kbl (2-amino-3-ketobutyrate coenzyme A ligase), Akkermansia muciniphila

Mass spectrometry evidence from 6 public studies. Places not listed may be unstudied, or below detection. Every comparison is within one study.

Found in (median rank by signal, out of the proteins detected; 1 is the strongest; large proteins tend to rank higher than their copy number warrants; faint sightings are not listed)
• cultured cells; rank 120 of 1400 (4 studies, 110 to 180)
• feces (Mus musculus with Bacteroides caecimuris with Akkermansia muciniphila); rank 1000 of 3900 (1 study)

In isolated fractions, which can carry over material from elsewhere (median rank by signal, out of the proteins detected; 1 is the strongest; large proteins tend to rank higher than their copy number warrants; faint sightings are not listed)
• cultured cells, extracellular vesicles; rank 18 of 1200 (1 study)
• cultured cells, EV-free supernatant; rank 71 of 1000 (1 study)

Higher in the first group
• added Akkermansia muciniphila vs Bacteroides caecimuris alone, in Hsp60-deleted mice — feces of gnotobiotic mice colonized with Bacteroides caecimuris — 4.8× (n=6)